Title: Polar and lipid metabolites in untreated Arabidopsis thaliana Col-0 seedlings grown in liquid culture

Arabidopsis thaliana Col-0 seedlings were grown in half-strength Murashige and Skoog liquid medium containing 1% sucrose and harvested whole without any treatment. Their extracts were derivatized with methoxyamine and trimethylsilyl groups and profiled by gas chromatography with time-of-flight mass spectrometry. These seedlings serve as the baseline for a study of Ky-2, a histone deacetylase inhibitor that improves tolerance to high salinity.

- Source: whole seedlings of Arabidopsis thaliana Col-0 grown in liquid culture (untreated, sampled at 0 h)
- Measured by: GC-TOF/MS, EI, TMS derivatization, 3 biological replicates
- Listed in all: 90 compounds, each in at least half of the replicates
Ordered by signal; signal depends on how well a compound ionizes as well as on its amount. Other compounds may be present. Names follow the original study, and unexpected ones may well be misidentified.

- Sucrose
- Pyroglutamic acid
- Glutamine
- Glucose
- Fructose
- Phosphoric acid
- Proline
- Succinic acid
- Palmitic acid
- Glycine
- myo-Inositol
- Alanine
- Serine
- Threonine
- Malic acid
- Isocitric acid
- Mannose
- 4-Aminobutyric acid
- Threonic acid
- Lactic acid
- Valine
- Ornithine
- Putrescine
- Asparagine
- Sinapic acid
- Lumichrome
- Glucose 6-phosphate
- Tryptamine
- 2-Hydroxypyridine
- beta-Alanine
- 2-Aminoadipic acid
- Lysine
- Galactinol
- Aspartic acid
- beta-Sitosterol
- Methionine
- Galacturonic acid
- 3-Aminopiperidin-2-one
- Glyceric acid
- Tryptophan
- Trehalose
- Homoserine
- Gluconolactone
- Laminaribiose
- Glutamic acid
- Glycerol
- Quinic acid
- Fumaric acid
- myo-Inositol 1-phosphate
- Cystine
- Phenylalanine
- Phenylpyruvic acid
- 1,3-Diaminopropane
- Isoleucine
- Citric acid
- Shikimic acid
- Suberic acid
- Histidine
- Nicotinic acid
- Ribose
- 2,4-Dihydroxybutanoic acid
- 4-Hydroxybutyric acid
- alpha-Tocopherol
- 2-Oxoglutaric acid
- Glutaric acid
- Malonic acid
- Glycolic acid
- Stigmasterol
- Tyrosine
- Guanosine
- Arginine
- 2-Aminobutyric acid
- Lignoceric acid
- Raffinose
- Leucine
- Phytol
- 3-Hydroxypropionic acid
- Caffeic acid
- Melibiose
- Serotonin
- Fructose 6-phosphate
- 2-Pyrrolidinone
- MG 16:0
- Spermidine
- 2-Hydroxyglutaric acid
- Aconitic acid
- Uridine
- Isomaltose
- Cytidine
- Turanose

Sucrose leads the list, with glucose and fructose also near the top, and because the seedlings sat in sucrose-containing medium, part of this sugar may come from uptake or carry-over. Pyroglutamic acid ranks far above glutamic acid, which fits its known formation from glutamine and glutamate cyclizing during trimethylsilyl derivatization.